LPL (Lipoprotein lipase) in Sus scrofa [P49923]

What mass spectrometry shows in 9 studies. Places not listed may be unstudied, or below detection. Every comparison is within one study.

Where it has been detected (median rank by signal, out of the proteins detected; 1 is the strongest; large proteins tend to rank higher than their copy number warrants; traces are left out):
• articular cartilage — #270 of 520 (1 study)
• blood plasma — #540 of 1000 (1 study)
• breast — #990 of 2200 (1 study)
• heart left ventricle — #1500 of 3500 (1 study)
• pancreas — #2200 of 6500 (2 studies, 2000 to 2300)
• granulosa cells — #2200 of 3100 (1 study)
• longissimus dorsi muscle — #2900 of 5100 (1 study)

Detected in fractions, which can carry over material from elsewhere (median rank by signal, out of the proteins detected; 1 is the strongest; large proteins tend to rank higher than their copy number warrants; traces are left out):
• milk, extracellular vesicles — #32 of 280 (1 study)

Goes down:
• 6 months vs 0 months old, large-body Lijiang pigs — longissimus dorsi muscle of large-body Lijiang pigs — 3.7× (n=3)
• 6 months vs 0 months old, small-body Lijiang pigs — longissimus dorsi muscle of small-body Lijiang pigs — quantified only in small 0 mo (n=3)